# Caenorhabditis elegans Disks large homolog 1 (dlg-1) [G5ECY0]

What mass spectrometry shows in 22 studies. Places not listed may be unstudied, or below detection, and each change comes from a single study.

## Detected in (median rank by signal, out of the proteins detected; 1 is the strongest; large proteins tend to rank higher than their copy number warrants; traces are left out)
* young adult [no. 740 of 5200 (2 studies, 620 to 840)]
* L4 larva [no. 990 of 6000 (1 study)]
* whole animal [no. 960 of 5000 (3 studies, 760 to 1200)]
* whole body [no. 1400 of 5200 (5 studies, 1000 to 3600)]
* whole organism [no. 1300 of 3800 (7 studies, 240 to 1600)]
* embryo [no. 990 of 1900 (1 study)]
* dauer larva [no. 1300 of 3100 (1 study)]
* larva [no. 2100 of 3300 (1 study)]

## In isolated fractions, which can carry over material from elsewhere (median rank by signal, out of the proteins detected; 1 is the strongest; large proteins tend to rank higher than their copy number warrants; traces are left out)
* whole animal, insoluble fraction [no. 650 of 3900 (1 study)]

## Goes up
* single whole adult Caenorhabditis elegans worms | adult day 10 vs adult day 1 | 1.9× (n=10)
* single whole adult Caenorhabditis elegans worms | adult day 5 vs adult day 1 | 1.6× (n=11)
* insoluble protein aggregates from Caenorhabditis elegans | day 6 vs day 0, wild type | 4× (n=3)
* whole adult Caenorhabditis elegans worms fed E. coli HT115 | adult day 12 vs adult day 2, both control RNAi | 3.7× (n=5)
* whole 4-day-old adult Caenorhabditis elegans EG1285 unc-47p::GFP GABAergic reporter worms | 200 µg/mL silica nanoparticles vs water mock control | 1.8× (n=6)
* whole wild-type Caenorhabditis elegans worms grown on E. coli | metformin (100 mM) vs untreated, in wild-type worms | 1.7× (n=3)

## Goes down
* whole daf-2(e1370) mutant Caenorhabditis elegans larvae | L3 larvae (exiting dauer) vs dauer larvae | 3.9× (n=3)

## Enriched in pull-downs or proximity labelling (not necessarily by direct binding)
* anti-GFP immunoprecipitates from Caenorhabditis elegans animals | ENDU-2::EGFP pull-down vs control pull-down | quantified only in ENDU-2 IP (n=2)